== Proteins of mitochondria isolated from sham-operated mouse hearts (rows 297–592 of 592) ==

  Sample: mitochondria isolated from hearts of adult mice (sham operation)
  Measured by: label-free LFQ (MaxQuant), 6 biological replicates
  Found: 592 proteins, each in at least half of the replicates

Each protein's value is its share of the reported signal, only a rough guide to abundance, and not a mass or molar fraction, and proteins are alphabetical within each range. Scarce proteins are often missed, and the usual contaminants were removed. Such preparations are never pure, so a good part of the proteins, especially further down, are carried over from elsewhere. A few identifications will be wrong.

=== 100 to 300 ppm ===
Abcb7; Abcb8; Acaa1a/Acaa1b; Acot9/Acot10; Acsf2; Acsf3; Agk; Atad3a; Bckdk; Bcs1l; Bola1; Bsg; Cars2; Ccdc90b; Chchd7; Cisd3; Clpp; Coa3; Cox20; Cox7a2l; Cyb5r1; Cyb5r3; Dglucy; Dguok; Dnaja3; Echdc3; Ecsit; Endog; Eno1.
Eno3; Fech; Fis1; Fundc2; Glod4; Gpx4; Gstz1; H4c1; Hmgcl; Hsd17b4; Hspa5; Iba57; L2hgdh; Ldhb; Lyrm7; Mcur1; Mdh1; Me3; Mecr; Mgst3; Mix23; Mrpl14; Mrpl28; Mrpl3; Mrpl37; Mrps27; Msn; Msrb2; Mtarc2.
Mtnd5; Mybpc3; Nadk2; Naxd; Ndufaf2; Ndufaf3; Ndufaf4; Nfs1; Nit2; Nme2/Nme1; Ociad1; Opa3; Oxsm; Pam16; Pdk4; Pdp1; Pitrm1; Pmpcb; Poldip2; Prxl2b; Pyurf; Rack1; Rpl15; Rpl18; Rpl6; Rpl7; Rpl8; Rplp2; Rpsa.
Sdr39u1; Shmt2; Slc25a31; Slc4a1; Sqor; Suox; Surf1; Tbrg4; Tomm40; Tpi1; Tpp1; Trim72; Tst; Tubb4b.

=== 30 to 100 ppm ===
Abat; Abcb10; Acad11; Acot7; Adck1; Aldh1b1; Aldh7a1; Amacr.
Anxa2; Apoh; Arl8b; Atp5if1; Atpaf1; Atpaf2; Calr; Ccdc51.
Cfl1; Chchd6; Ckm; Clpx; Cmc2; Coa6; Col6a1; Cpox.
Cpt1a; Dap3; Dbi; Dhodh; Dmac2l; Dnajc11; Ears2; Etfrf1.
Fabp4; Fam136a; Fam210a; Fars2; Fdx1; Fdxr; Fxn; Gadd45gip1.
Gcat; Gfer; Gfm2; Gk; Gnb1; Gpd1l; Gpd2; Grhpr.
Hagh; Hccs; Hdhd2; Hsp90b1; Hspa8; Htra2; Isca1; Lars2.
Ldhd; Lias; Mcat; Mmaa; Mmab; Mpst; Mrpl1; Mrpl10.
Mrpl11; Mrpl13; Mrpl15; Mrpl17; Mrpl20; Mrpl23; Mrpl24; Mrpl38.
Mrpl39; Mrpl4; Mrpl45; Mrpl46; Mrpl49; Mrpl50; Mrpl53; Mrpl58.
Mrps17; Mrps22; Mrps23; Mrps24; Mrps28; Mrps30; Mrps31; Mrps34.
Mrps35; Mrps7; Mrps9; Msra; Mterf2; Mtif2; Mtx1; Nars2.
Nceh1; Ndufaf5; Nlrx1; Nmnat3; Nppa; Nubpl; Nudt19; Nudt7.
Nudt8; P4hb; Pcbd2; Pcmt1; Pdia3; Pkm; Plpbp; Pnpt1.
Ppia; Ppox; Prdx2; Prodh; Ptcd3; Ptrh2; Rab10; Rac1/Rac2/Rac3.
Rdh13; Rpl11; Rpl12; Rpl13; Rpl14; Rpl17; Rpl30; Rpl35.
Rpl4; Rpl7a; Rpl9; Rplp0; Rplp1; Rps10; Rps13; Rps16.
Rps18; Rps19; Rps20; Rps23; Rps26; Rps3; Rps3a; Rps4x.
Rps6; Rps7; Rps8; Rps9; Sccpdh; Sdhaf2; Sdhd; Serhl.
Serpinh1; Sirt3; Slc25a22; Slc25a42; Slmap; Spg7; Spr; Sptb.
Supv3l1; Tars2; Tefm; Them4; Timm23; Timm29; Timm8b; Tmem126a.
Tmlhe; Tomm22; Trmu; Tuba1b; Ucp3; Uqcc1; Uqcc2.

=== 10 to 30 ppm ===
Canx; Cbr2; Cdh13; Clpb; Ehd2; Fastkd2; Flad1; Gja1; Guf1; Ldha.
Mars2; Mrpl19; Mrpl22; Mrpl40; Ndufaf6; Pdia6; Ptcd2; Rars2; Sod1; Spta1.